**At4g16180 – Uncharacterized protein in Arabidopsis thaliana**

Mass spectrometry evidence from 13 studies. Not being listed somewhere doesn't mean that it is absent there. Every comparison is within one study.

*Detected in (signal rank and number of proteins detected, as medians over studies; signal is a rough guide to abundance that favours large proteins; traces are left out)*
• seedling	rank 2300 of 5000 (3 studies, 2100 to 2800)
• leaf epidermis	rank 2000 of 3700 (1 study)
• leaf	rank 2400 of 4300 (1 study)
• root	rank 3400 of 7100 (4 studies, 1900 to 4400)
• leaf epidermis (Arabidopsis thaliana with Fusarium graminearum)	rank 2400 of 3600 (1 study)
• whole plant	rank 3400 of 5400 (2 studies, 2300 to 4400)
• shoot	rank 4100 of 6100 (2 studies, 4000 to 4300)

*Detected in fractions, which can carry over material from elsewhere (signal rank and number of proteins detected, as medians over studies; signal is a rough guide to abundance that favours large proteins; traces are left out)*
• root, plasma membrane	rank 890 of 4800 (1 study)

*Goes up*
• 24 h white light vs 0 h (etiolated), in whole seedlings of Arabidopsis thaliana Col-0 grown 3 days in the dark: 2.4-fold (n=3)
• 48 h white light vs 0 h (etiolated), in whole seedlings of Arabidopsis thaliana Col-0 grown 3 days in the dark: 3.9-fold (n=3)
• 72 h white light vs 0 h (etiolated), in whole seedlings of Arabidopsis thaliana Col-0 grown 3 days in the dark: 3-fold (n=3)
• 96 h white light vs 0 h (etiolated), in whole seedlings of Arabidopsis thaliana Col-0 grown 3 days in the dark: 3-fold (n=3)
• 150 mM NaCl for 2 days vs untreated, in Col-0, in seedlings of Arabidopsis thaliana Col-0: 2.2-fold (n=3)
• carbon starvation vs control with carbon, in atg5 knockout, in Arabidopsis thaliana plants: 1.9-fold (n=4)
• carbon starvation vs control with carbon, in atg8 nine-gene mutant, in Arabidopsis thaliana plants: 2.1-fold (n=4)

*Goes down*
• carbon starvation vs control with carbon, in Arabidopsis thaliana Col-0 plants: 1.7-fold (n=4)